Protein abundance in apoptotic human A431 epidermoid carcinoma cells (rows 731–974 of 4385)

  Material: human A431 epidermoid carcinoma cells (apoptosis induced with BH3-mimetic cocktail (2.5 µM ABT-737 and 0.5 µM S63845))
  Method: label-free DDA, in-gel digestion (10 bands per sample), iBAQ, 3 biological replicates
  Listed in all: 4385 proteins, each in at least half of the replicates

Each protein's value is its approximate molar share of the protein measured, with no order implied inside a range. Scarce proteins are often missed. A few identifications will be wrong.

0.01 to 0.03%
gene	protein name
ACADM	Medium-chain specific acyl-CoA dehydrogenase, mitochondrial
ACADVL	Very long-chain specific acyl-CoA dehydrogenase, mitochondrial
ACAT1	Acetyl-CoA acetyltransferase, mitochondrial
ACLY	ATP-citrate synthase
ACP1	Low molecular weight phosphotyrosine protein phosphatase
ACTL6A	Actin-like protein 6A
ADPRS	ADP-ribosylhydrolase ARH3
AHSA1	Activator of 90 kDa heat shock protein ATPase homolog 1
AIFM1	Apoptosis-inducing factor 1, mitochondrial
AIMP1	Aminoacyl tRNA synthase complex-interacting multifunctional protein 1
AK4	Adenylate kinase 4, mitochondrial
AKR1C1	Aldo-keto reductase family 1 member C1
AKR7A2	Aflatoxin B1 aldehyde reductase member 2
ALDH9A1	4-trimethylaminobutyraldehyde dehydrogenase
AP2B1	AP-2 complex subunit beta
AP2M1	AP-2 complex subunit mu
APMAP	Adipocyte plasma membrane-associated protein
ARCN1	Coatomer subunit delta
ARL6IP1	ADP-ribosylation factor-like protein 6-interacting protein 1
ARL6IP5	PRA1 family protein 3
ARPC1B	Actin-related protein 2/3 complex subunit 1B
ARPC5L	Actin-related protein 2/3 complex subunit 5-like protein
ATP5IF1	ATPase inhibitor, mitochondrial
ATP5PB	ATP synthase peripheral stalk subunit b, mitochondrial
ATP6V1E1	V-type proton ATPase subunit E 1
ATXN10	Ataxin-10
BCAP31	B-cell receptor-associated protein 31
BID	BH3-interacting domain death agonist
BLVRB	Flavin reductase (NADPH)
BZW2	eIF5-mimic protein 1
CAPRIN1	Caprin-1
CBR3	Carbonyl reductase [NADPH] 3
CD44	CD44 antigen
CDC42	Cell division control protein 42 homolog
CHMP4B	Charged multivesicular body protein 4b
CISD1	CDGSH iron-sulfur domain-containing protein 1
CISD2	CDGSH iron-sulfur domain-containing protein 2
CLTA	Clathrin light chain A
CNN2	Calponin-2
COPA	Coatomer subunit alpha
COPB1	Coatomer subunit beta
COPE	Coatomer subunit epsilon
COPS4	COP9 signalosome complex subunit 4
COPS8	COP9 signalosome complex subunit 8
CORO1B	Coronin-1B
COX7A2L	Cytochrome c oxidase subunit 7A2-like, mitochondrial
CPNE3	Copine-3
CSNK2B	Casein kinase II subunit beta
CTNNB1	Catenin beta-1
CTPS1	CTP synthase 1
CTSB	Cathepsin B
CTSH	Pro-cathepsin H
CYFIP1	Cytoplasmic FMR1-interacting protein 1
DCUN1D1	DCN1-like protein 1
DDB1	DNA damage-binding protein 1
DDX1	ATP-dependent RNA helicase DDX1
DDX21	Nucleolar RNA helicase 2
DECR1	2,4-dienoyl-CoA reductase [(3E)-enoyl-CoA-producing], mitochondrial
DENR	Density-regulated protein
DLAT	Dihydrolipoyllysine-residue acetyltransferase component of pyruvate dehydrogenase complex, mitochondrial
DNAJA1	DnaJ homolog subfamily A member 1
DNAJB11	DnaJ homolog subfamily B member 11
DPM3	Dolichol-phosphate mannosyltransferase subunit 3
DPP3	Dipeptidyl peptidase 3
DRG1	Developmentally-regulated GTP-binding protein 1
DSP	Desmoplakin
DYNLRB1	Dynein light chain roadblock-type 1
EBNA1BP2	Probable rRNA-processing protein EBP2
ECH1	Delta(3,5)-Delta(2,4)-dienoyl-CoA isomerase, mitochondrial
EHD4	EH domain-containing protein 4
EIF3H	Eukaryotic translation initiation factor 3 subunit H
EIF3J	Eukaryotic translation initiation factor 3 subunit J
EIF3K	Eukaryotic translation initiation factor 3 subunit K
EIF4EBP1	Eukaryotic translation initiation factor 4E-binding protein 1
EIF4G1	Eukaryotic translation initiation factor 4 gamma 1
EIF5	Eukaryotic translation initiation factor 5
ERMP1	Endoplasmic reticulum metallopeptidase 1
ERO1A	ERO1-like protein alpha
EXOSC6	Exosome complex component MTR3
FADD	FAS-associated death domain protein
FARSA	Phenylalanine--tRNA ligase alpha subunit
FARSB	Phenylalanine--tRNA ligase beta subunit
FDPS	Farnesyl pyrophosphate synthase
FIS1	Mitochondrial fission 1 protein
GALE	UDP-glucose 4-epimerase
GATAD2B	Transcriptional repressor p66-beta
GCLM	Glutamate--cysteine ligase regulatory subunit
GDI1	Rab GDP dissociation inhibitor alpha
GFUS	GDP-L-fucose synthase
GGCT	Gamma-glutamylcyclotransferase
GLOD4	Glyoxalase domain-containing protein 4
GNAI2	Guanine nucleotide-binding protein G(i) subunit alpha-2
GNB2	Guanine nucleotide-binding protein G(I)/G(S)/G(T) subunit beta-2
GNPDA1	Glucosamine-6-phosphate deaminase 1
GRPEL1	GrpE protein homolog 1, mitochondrial
GSPT1	Eukaryotic peptide chain release factor GTP-binding subunit ERF3A
GSR	Glutathione reductase, mitochondrial
GSTK1	Glutathione S-transferase kappa 1
GSTM1/GSTM4	Glutathione S-transferase Mu 1
H1-0	Histone H1.0
H2AC18/H2AC20	Histone H2A type 2-A
HARS1	Histidine--tRNA ligase, cytoplasmic
HAT1	Histone acetyltransferase type B catalytic subunit
HDAC1	Histone deacetylase 1
HIBADH	3-hydroxyisobutyrate dehydrogenase, mitochondrial
HM13	Signal peptide peptidase
HNRNPDL	Heterogeneous nuclear ribonucleoprotein D-like
HNRNPM	Heterogeneous nuclear ribonucleoprotein M
HSCB	Iron-sulfur cluster co-chaperone protein HscB
HSPH1	Heat shock protein 105 kDa
HTATIP2	Protein HTATIP2
IARS2	Isoleucine--tRNA ligase, mitochondrial
IDH3A	Isocitrate dehydrogenase [NAD] subunit alpha, mitochondrial
IPO5	Importin-5
ITGA2	Integrin alpha-2
ITGA6	Integrin alpha-6
KHSRP	Far upstream element-binding protein 2
KIF5B	Kinesin-1 heavy chain
LAMP1	Lysosome-associated membrane glycoprotein 1
LAP3	Cytosol aminopeptidase
LARS1	Leucine--tRNA ligase, cytoplasmic
LGALS3BP	Galectin-3-binding protein
LMAN1	Protein ERGIC-53
LONP1	Lon protease homolog, mitochondrial
LSM5	U6 snRNA-associated Sm-like protein LSm5
LUC7L2	Putative RNA-binding protein Luc7-like 2
LYPLA1	Acyl-protein thioesterase 1
MARS1	Methionine--tRNA ligase, cytoplasmic
MICOS13	MICOS complex subunit MIC13
MRPL12	Large ribosomal subunit protein bL12m
MRPL15	Large ribosomal subunit protein uL15m
MRPL41	Large ribosomal subunit protein mL41
MRTO4	mRNA turnover protein 4 homolog
MT-ATP6	ATP synthase F(0) complex subunit a
NAA15	N-alpha-acetyltransferase 15, NatA auxiliary subunit
NANS	N-acetylneuraminate-9-phosphate synthase
NAPA	Alpha-soluble NSF attachment protein
NAPRT	Nicotinate phosphoribosyltransferase
NAXE	NAD(P)H-hydrate epimerase
NDUFA4	Cytochrome c oxidase subunit NDUFA4
NDUFA5	NADH dehydrogenase [ubiquinone] 1 alpha subcomplex subunit 5
NDUFS3	NADH dehydrogenase [ubiquinone] iron-sulfur protein 3, mitochondrial
NIPSNAP1	Protein NipSnap homolog 1
NSDHL	Sterol-4-alpha-carboxylate 3-dehydrogenase, decarboxylating
NUDT21	Cleavage and polyadenylation specificity factor subunit 5
OCIAD1	OCIA domain-containing protein 1
PAFAH1B3	Platelet-activating factor acetylhydrolase IB subunit alpha1
PARP1	Poly [ADP-ribose] polymerase 1
PBDC1	Protein PBDC1
PC	Pyruvate carboxylase, mitochondrial
PCBD1	Pterin-4-alpha-carbinolamine dehydratase
PDCD6	Programmed cell death protein 6
PEF1	Peflin
PFDN1	Prefoldin subunit 1
PFDN2	Prefoldin subunit 2
PFDN5	Prefoldin subunit 5
PFKL	ATP-dependent 6-phosphofructokinase, liver type
PITPNB	Phosphatidylinositol transfer protein beta isoform
PKP3	Plakophilin-3
PPA2	Inorganic pyrophosphatase 2, mitochondrial
PPCS	Phosphopantothenate--cysteine ligase
PPIF	Peptidyl-prolyl cis-trans isomerase F, mitochondrial
PPIH	Peptidyl-prolyl cis-trans isomerase H
PPP2R5D	Serine/threonine-protein phosphatase 2A 56 kDa regulatory subunit delta isoform
PPP5C	Serine/threonine-protein phosphatase 5
PRDX4	Peroxiredoxin-4
PREP	Prolyl endopeptidase
PSMB6	Proteasome subunit beta type-6
PSMB7	Proteasome subunit beta type-7
PSMC3	26S proteasome regulatory subunit 6A
PSMC4	26S proteasome regulatory subunit 6B
PSMC5	26S proteasome regulatory subunit 8
PSMD12	26S proteasome non-ATPase regulatory subunit 12
PSMD14	26S proteasome non-ATPase regulatory subunit 14
PSMD4	26S proteasome non-ATPase regulatory subunit 4
PSMD6	26S proteasome non-ATPase regulatory subunit 6
PSME3	Proteasome activator complex subunit 3
PTGR1	Prostaglandin reductase 1
PTPA	Serine/threonine-protein phosphatase 2A activator
QARS1	Glutamine--tRNA ligase
RAB14	Ras-related protein Rab-14
RAB21	Ras-related protein Rab-21
RAD23B	UV excision repair protein RAD23 homolog B
RAE1	mRNA export factor RAE1
RALA	Ras-related protein Ral-A
RANGAP1	Ran GTPase-activating protein 1
RAP2B	Ras-related protein Rap-2b
RER1	Protein RER1
RNPEP	Aminopeptidase B
RPL36AL/RPL36A	Ribosomal protein eL42-like
RPS27L	Ribosomal protein eS27-like
S100A13	Protein S100-A13
S100A9	Protein S100-A9
SARNP	SAP domain-containing ribonucleoprotein
SDHA	Succinate dehydrogenase [ubiquinone] flavoprotein subunit, mitochondrial
SEC23B	Protein transport protein Sec23B
SEC61G	Protein transport protein Sec61 subunit gamma
SERPINH1	Serpin H1
SF1	Splicing factor 1
SF3A1	Splicing factor 3A subunit 1
SF3B1	Splicing factor 3B subunit 1
SF3B6	Splicing factor 3B subunit 6
SFXN3	Sideroflexin-3
SKP1	S-phase kinase-associated protein 1
SLC25A11	Mitochondrial 2-oxoglutarate/malate carrier protein
SLC25A22	Mitochondrial glutamate carrier 1
SLC2A1	Solute carrier family 2, facilitated glucose transporter member 1
SLC35A4	SLC35A4 upstream open reading frame protein
SMN1	Survival motor neuron protein
SNRPF	Small nuclear ribonucleoprotein F
SNU13	NHP2-like protein 1
SNX12	Sorting nexin-12
SRSF7	Serine/arginine-rich splicing factor 7
STK24	Serine/threonine-protein kinase 24
SUCLG2	Succinate--CoA ligase [GDP-forming] subunit beta, mitochondrial
SUPT16H	FACT complex subunit SPT16
SYNJ2BP	Synaptojanin-2-binding protein
TCEA1	Transcription elongation factor A protein 1
TECR	Very-long-chain enoyl-CoA reductase
TFAM	Transcription factor A, mitochondrial
TFRC	Transferrin receptor protein 1
TMED2	Transmembrane emp24 domain-containing protein 2
TMOD3	Tropomodulin-3
TMX1	Thioredoxin-related transmembrane protein 1
TPD52	Tumor protein D52
TRIM28	Transcription intermediary factor 1-beta
TSN	Translin
TXNDC5	Thioredoxin domain-containing protein 5
TXNL1	Thioredoxin-like protein 1
TXNRD1	Thioredoxin reductase 1, cytoplasmic
TYMP	Thymidine phosphorylase
U2AF2	Splicing factor U2AF 65 kDa subunit
UBQLN1	Ubiquilin-1
UBXN1	UBX domain-containing protein 1
UCHL3	Ubiquitin carboxyl-terminal hydrolase isozyme L3
UCHL5	Ubiquitin carboxyl-terminal hydrolase isozyme L5
UQCRFS1/UQCRFS1P1	Cytochrome b-c1 complex subunit Rieske, mitochondrial
UQCRH	Cytochrome b-c1 complex subunit 6, mitochondrial
USO1	General vesicular transport factor p115
USP5	Ubiquitin carboxyl-terminal hydrolase 5
VAPB	Vesicle-associated membrane protein-associated protein B/C
XPNPEP1	Xaa-Pro aminopeptidase 1
YIPF5	Protein YIPF5
ZMPSTE24	CAAX prenyl protease 1 homolog